Title: Salmonella Typhimurium polar metabolites after 4 h in virulence-inducing LPM medium versus LB

Salmonella Typhimurium ATCC 14028 was shifted from LB-grown overnight culture into an acidic, low-magnesium, low-iron minimal medium (LPM) with glycerol as carbon source and harvested after 4 hours, then compared with cells grown in rich LB broth to exponential phase. LPM mimics the intracellular vacuole and induces virulence genes, including those of the SPI-2 secretion system. Polar metabolites were profiled by gas chromatography–mass spectrometry.

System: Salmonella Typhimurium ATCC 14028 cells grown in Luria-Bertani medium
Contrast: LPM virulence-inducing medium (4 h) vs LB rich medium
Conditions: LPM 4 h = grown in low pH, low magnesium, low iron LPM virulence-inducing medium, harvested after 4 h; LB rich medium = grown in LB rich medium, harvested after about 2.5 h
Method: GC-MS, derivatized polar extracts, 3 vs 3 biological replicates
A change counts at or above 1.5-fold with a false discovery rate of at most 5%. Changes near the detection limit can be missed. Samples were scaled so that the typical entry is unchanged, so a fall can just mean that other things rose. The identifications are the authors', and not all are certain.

Of 66 compounds compared, 14 were higher and 18 lower in “LPM 4 h” than in “LB rich medium”.

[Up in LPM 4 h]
Valine: 3.7-fold; Urea: 3.3-fold; Threonine: 3.3-fold; Uracil: 3-fold; Malic acid: 2.9-fold; Succinic acid: 2.6-fold; Putrescine: 2.5-fold; Pantothenic acid: 2.4-fold; 4-Hydroxyphenyllactic acid: 2.3-fold; Urocanic acid: 2.2-fold; Alanine: 2.2-fold; Glycine: 2.1-fold; Glucose: 2-fold; Aspartic acid: 1.8-fold.

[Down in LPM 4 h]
Spermidine: 5-fold; Nicotinic acid: 5-fold; Adenine: 4.6-fold; Dihydroxyacetone phosphate: 4.5-fold; Malonic acid: 4.1-fold; Palmitoleic acid: 4.1-fold; 1,3-Diaminopropane: 4.1-fold; Glycolic acid: 4-fold; Fructose: 3.9-fold; Glycerol 3-phosphate: 3.8-fold; Glucose 6-phosphate: 3.6-fold; Tyramine: 3.6-fold; AMP: 3.4-fold; Pyruvic acid: 3.4-fold; Citrulline: 3.1-fold; Oleic acid: 2.9-fold; Myristic acid: 2.8-fold; dCMP: 2-fold.

Valine and threonine rise by more than threefold in the virulence-inducing medium, along with the TCA acids malic and succinic acid. Sugar phosphates and glycolytic intermediates (dihydroxyacetone phosphate, glucose 6-phosphate, fructose, pyruvic acid) and the polyamine spermidine fall. The two conditions differ in carbon source and nutrient richness as well as in pH, magnesium and iron.